## Gata4 – Transcription factor GATA-4 in Mus musculus [Q08369]

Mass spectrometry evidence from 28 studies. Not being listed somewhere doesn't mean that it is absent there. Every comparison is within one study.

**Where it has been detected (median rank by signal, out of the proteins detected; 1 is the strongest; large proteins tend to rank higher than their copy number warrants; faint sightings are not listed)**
- orthotopic ovarian tumor	no. 530 of 930 (1 study)
- liver endothelial cells	no. 1700 of 4100 (1 study)
- cardiac outflow tract	no. 2400 of 6200 (1 study)
- granulosa cells	no. 1900 of 3200 (1 study)
- Neuro-2a cells	no. 2900 of 7200 (2 studies, 1800 to 4000)
- pancreatic cancer organoids	no. 2800 of 5100 (1 study)
- heart	no. 3400 of 6300 (2 studies, 3200 to 3600)
- intestinal organoids	no. 3200 of 5300 (2 studies, 3100 to 3400)
- ovary	no. 3900 of 6900 (2 studies, 3600 to 4100)
- small intestine epithelium	no. 3400 of 4900 (1 study)
- stomach	no. 4600 of 7700 (1 study)
- testis	no. 5100 of 9600 (2 studies, 4500 to 5800)
- embryo	no. 3900 of 5700 (1 study)
- liver sinusoidal endothelial cells	no. 4300 of 6500 (1 study)
- intestine	no. 5600 of 8000 (1 study)
- hepatoma cells	no. 5900 of 8600 (1 study)

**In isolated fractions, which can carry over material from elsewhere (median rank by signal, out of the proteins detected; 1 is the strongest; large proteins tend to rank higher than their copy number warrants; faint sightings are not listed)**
- Engelbreth-Holm-Swarm sarcoma, extracellular matrix	no. 63 of 1600 (1 study)

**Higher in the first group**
- high-fat diet vs normal chow diet — liver of mice — 2× (n=8)
- Ndufs4 knockout vs non-targeting control — allograft tumors of mouse melanoma cells grown in C57BL/6 mice — 1.4× (n=4)
- young plasma sEV injection vs PBS injection — testis of 21-month-old male C57BL/6J mice — 1.8× (n=4)

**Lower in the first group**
- 4 weeks vs 1 week of age — liver of C57BL/6J mice — 1.8× (n=10)
- cerulein-induced acute pancreatitis vs sham — pancreas of mice — 2× (n=6)
- 24 h 2D culture of primary hepatocytes vs whole liver — primary hepatocytes isolated from liver of adult male C57BL/6NTac mice and 2D-cultured vs liver of adult male C57BL/6NTac mice — quantified only in Liver (n=8)

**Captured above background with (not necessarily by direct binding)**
- Foxl2 ChIP-SICAP vs no-antibody control — ovaries of adult mice, chromatin pull-downs — quantified only in Foxl2 ChIP (n=2)
- FOXL2 antibody pull-down vs no-antibody control, 8 weeks — chromatin from ovaries of 8-week-old C57BL/6 mice — quantified only in 8 wk FOXL2 (n=4)

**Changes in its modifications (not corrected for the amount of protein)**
- S405 phosphorylation (UID23884): 1 Gy X-rays vs unirradiated, 0.5 h after irradiation — mouse IB10 embryonic stem cells — 1.6× lower (n=6)
- S405 phosphorylation (UID23884): 0.1 Gy X-rays vs unirradiated, 4 h after irradiation — mouse IB10 embryonic stem cells — 1.5× lower (n=6)
- S405 phosphorylation (UID23884): 1 Gy X-rays vs unirradiated, 4 h after irradiation — mouse IB10 embryonic stem cells — 1.5× lower (n=6)